Arabidopsis thaliana CHR5 (Protein CHROMATIN REMODELING 5)

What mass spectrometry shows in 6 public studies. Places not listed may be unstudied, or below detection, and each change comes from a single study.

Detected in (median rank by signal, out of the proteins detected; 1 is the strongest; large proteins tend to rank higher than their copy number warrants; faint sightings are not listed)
* embryo — rank 420 of 1900 (1 study)

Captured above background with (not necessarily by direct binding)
* streptavidin pull-downs from 10-day-old Arabidopsis thaliana seedlings | ACINUS-TurboID vs TurboID-YFP control | 5.5× (n=3)
* streptavidin pull-downs from 10-day-old Arabidopsis thaliana seedlings | ACINUSΔRSB-TurboID vs TurboID-YFP control | 2.4× (n=3)
* streptavidin pull-downs from 10-day-old Arabidopsis thaliana seedlings | PININ-TurboID vs TurboID-YFP control | 12× (n=3)
* streptavidin pull-downs from 10-day-old Arabidopsis thaliana seedlings | SR45-TurboID vs TurboID-YFP control | 13× (n=3)
* biotin-labelled streptavidin pull-downs from transgenic Arabidopsis thaliana seedlings expressing nuclear TurboID-YFP | histone H2B-TurboID pull-down vs nuclear TurboID-YFP control | 4.7× (n=3)
* streptavidin pull-downs from biotin-treated Arabidopsis thaliana seedlings expressing TurboID fusions | RSB-TurboID pull-down vs YFP-TurboID control | 2.1× (n=3)
* GFP-trap pull-downs from nuclei of Arabidopsis thaliana shoot tissue | CHR4 pull-down vs YFP alone | 10× (n=3)

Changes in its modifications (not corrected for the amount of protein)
* Y392 phosphorylation (F4IV99): Arabidopsis thaliana suspension cell cultures | phosphate vs phosphite | 3.2× lower (n=3)